== Bacteroides thetaiotaomicron pheS, Phenylalanine--tRNA ligase alpha subunit ==

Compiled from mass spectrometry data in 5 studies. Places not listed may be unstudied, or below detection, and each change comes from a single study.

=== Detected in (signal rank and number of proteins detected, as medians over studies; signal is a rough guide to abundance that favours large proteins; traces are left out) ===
- cultured cells (Bacteroides thetaiotaomicron with Agathobacter rectalis) | rank 310 of 2000 (1 study)
- cultured cells | rank 350 of 1900 (4 studies, 250 to 380)

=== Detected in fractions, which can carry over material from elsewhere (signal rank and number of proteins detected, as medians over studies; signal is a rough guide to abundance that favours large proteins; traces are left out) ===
- cultured cells, membranes | rank 360 of 3200 (1 study)

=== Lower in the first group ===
- egg-white protein vs glucose as sole carbon source — Bacteroides thetaiotaomicron VPI-5482 cultures in minimal medium — 1.9× (n=3)
- mucin vs glucose as sole carbon source — Bacteroides thetaiotaomicron VPI-5482 cultures in minimal medium — 1.9× (n=3)
- soy protein vs glucose as sole carbon source — Bacteroides thetaiotaomicron VPI-5482 cultures in minimal medium — 1.6× (n=3)
- rokA (glucokinase) deletion vs wild type — whole cells of Bacteroides thetaiotaomicron VPI-5482 — 1.5× (n=5)
- rokA deletion in ppGpp0 background vs ppGpp0 alone — whole cells of Bacteroides thetaiotaomicron VPI-5482 — 1.7× (n=6)